== Zymomonas mobilis ZMO0912 (DUF885 domain-containing protein) ==

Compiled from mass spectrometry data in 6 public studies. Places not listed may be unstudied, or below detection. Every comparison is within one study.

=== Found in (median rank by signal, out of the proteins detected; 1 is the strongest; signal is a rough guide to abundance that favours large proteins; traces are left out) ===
cultured cells | #480 of 1500 (6 studies, 100 to 1000)

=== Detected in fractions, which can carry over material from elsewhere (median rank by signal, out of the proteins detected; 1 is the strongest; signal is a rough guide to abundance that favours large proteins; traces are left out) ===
cultured cells, culture medium | #77 of 1200 (1 study)

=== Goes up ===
cellobiose-adapted growth vs glucose growth, in cell pellets of Zymomonas mobilis ZM4 expressing Caulobacter crescentus glycosyl hydrolase GH3: 3.9× (n=3)
sucrose-adapted growth vs glucose growth, in cell pellets of Zymomonas mobilis ZM4 expressing Caulobacter crescentus glycosyl hydrolase GH3: 1.6× (n=3)
minimal vs rich medium, anaerobic, growth phase, in Zymomonas mobilis ZM4 cells grown in minimal medium with glucose vs Zymomonas mobilis ZM4 cells grown in rich medium with glucose: 5.4× (n=3)
minimal vs rich medium, anaerobic, stationary phase, in Zymomonas mobilis ZM4 cells grown in minimal medium with glucose vs Zymomonas mobilis ZM4 cells grown in rich medium with glucose: 7.1× (n=3)
ammonium-limited shift to N2 fixation (2 h) vs ammonium-replete control at 2 h, in anaerobic minimal-medium cultures of Zymomonas mobilis ZM4 grown on glucose: 1.7× (n=2)
0.3 M ethanol vs untreated minimal medium, in Zymomonas mobilis ZM4 cultures grown anaerobically: 2.2× (n=3)
0.6 M ethanol vs untreated minimal medium, in Zymomonas mobilis ZM4 cultures grown anaerobically: 1.8× (n=3)
0.8 M ethanol vs untreated minimal medium, in Zymomonas mobilis ZM4 cultures grown anaerobically: 1.6× (n=3)

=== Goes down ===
lignocellulose-derived inhibitors vs none, mid-glucose phase, in xylose-utilizing Zymomonas mobilis 2032 cells fermenting synthetic hydrolysate: 1.6× (n=3)
lignocellulose-derived inhibitors vs none, late-glucose phase, in xylose-utilizing Zymomonas mobilis 2032 cells fermenting synthetic hydrolysate: 1.6× (n=3)
lignocellulose-derived inhibitors vs none, early-xylose phase, in xylose-utilizing Zymomonas mobilis 2032 cells fermenting synthetic hydrolysate: 1.6× (n=3)
sucrose-adapted growth vs glucose growth, in extracellular fraction (culture supernatant) of Zymomonas mobilis ZM4 expressing Caulobacter crescentus glycosyl hydrolase GH3: 1.7× (n=3)
aerobic vs anaerobic growth, rich medium, growth phase, in Zymomonas mobilis ZM4 cells grown in rich medium with glucose: 1.7× (n=3)
aerobic vs anaerobic growth, rich medium, stationary phase, in Zymomonas mobilis ZM4 cells grown in rich medium with glucose: 1.6× (n=3)
50% hydrolysate vs minimal medium, in Zymomonas mobilis ZM4 cultures grown anaerobically: 5.6× (n=3)
100% hydrolysate vs minimal medium, in Zymomonas mobilis ZM4 cultures grown anaerobically: 19× (n=3)
0.15 M isobutanol vs untreated minimal medium, in Zymomonas mobilis ZM4 cultures grown anaerobically: 3.9× (n=4)